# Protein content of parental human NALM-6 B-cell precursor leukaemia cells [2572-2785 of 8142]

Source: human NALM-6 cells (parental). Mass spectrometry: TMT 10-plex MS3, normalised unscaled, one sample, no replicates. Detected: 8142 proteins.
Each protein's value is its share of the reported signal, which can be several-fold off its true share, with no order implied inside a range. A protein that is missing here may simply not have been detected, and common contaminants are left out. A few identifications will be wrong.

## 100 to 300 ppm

  ACADS
  ACOT9
  ANKMY2
  AP2A2
  APIP
  ARHGEF18
  ARPC5L
  CASP6
  CCDC93
  CENPU
  CGGBP1
  CTPS2
  DHX33
  DNAJC21
  DYNC1LI2
  EGLN1
  EMSY
  ENOPH1
  ERCC4
  FERMT2
  GALNT7
  GRAP
  HAUS4
  HDAC7
  IQGAP3
  LENG8
  LRRFIP2
  MADD
  MAP1S
  MCM10
  METTL16
  MRPL37
  MRPL44
  MRPS15
  MRPS26
  MT1H
  MYO1D
  ORC2
  PAN2
  PDE12
  PDXK
  PKN2
  PPAN-P2RY11
  PRPF38A
  PSMD10
  PTK2
  RHOT2
  RICTOR
  RRP8
  SH3BGRL3
  SH3GLB2
  SPTY2D1
  STAM
  SURF6
  TAX1BP1
  THUMPD3
  TIGAR
  TMCC3
  TONSL
  TRIP10
  TTI1
  TTK
  TUBA1C
  TUBG1
  UBR1
  UIMC1
  UNC13D
  USP4
  WDR18
  WIZ
  ZNF22

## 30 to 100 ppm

  ABL1
  ACADSB
  ACY1
  AGFG1
  ALDH3A2
  ALG5
  AP3M1
  ARHGAP30
  ARL1
  ATP11B
  ATP6V1D
  BARD1
  BCL2L13
  BCOR
  BTF3L4
  BUD13
  C12orf57
  CBSL
  CCDC22
  CDC45
  CEP85
  CHTOP
  CLCC1
  CLNS1A
  CMAS
  CNOT8
  CNOT9
  COG5
  COX6C
  DCAF7
  DCUN1D1
  DDX49
  DENND4A
  DERA
  DYRK1A
  EEFSEC
  EIF2B5
  ELOA
  EPHB4
  ERAL1
  ERCC2
  ERO1B
  EXOC6
  EXOSC8
  FAM162A
  FAM76B
  FECH
  FMNL2
  GCLC
  GGH
  GNB2
  GPSM1
  HCCS
  HECTD3
  HECTD4
  HMGN4
  HYPK
  KAT6A
  KLC4
  LNPK
  LTV1
  LUC7L
  M6PR
  MARK3
  MCU
  MED20
  MEMO1
  MFN2
  MICU2
  MIPEP
  MRPS25
  MRPS7
  MTR
  NAA35
  NACC1
  NDUFAF4
  NHLRC2
  NOC4L
  NSUN5
  OAS3
  OGFR
  OSBPL3
  OXSM
  PAFAH1B3
  PAN3
  PCYT1A
  PDHX
  PDLIM5
  PHF8
  PI4K2A
  PIK3CB
  PIN4
  PITHD1
  PLEKHA2
  POLA2
  PPM1F
  PRKAG1
  PRRC1
  PSMG1
  R3HDM1
  RASA1
  RASA3
  RASSF2
  RDH11
  RNF113A
  RNF2
  RPLP1
  RTCA
  SEPHS1
  SFSWAP
  SH3GL1
  SLC38A1
  SLC7A5
  SLMAP
  SMAD1
  SMAD4
  SMARCD1
  SNX27
  SPAG7
  SPATA5L1
  SPC25
  SPR
  STK24
  STX5
  SUMO3
  SURF4
  SYNJ1
  TAF6
  TAPT1
  TBC1D13
  TBC1D24
  TDP2
  TDRD7
  TGM2
  TIA1
  UBE2Q1
  UBE2Z
  UNK
  WDR26
  WDR62
  WDR77
  WDR92
  XPO6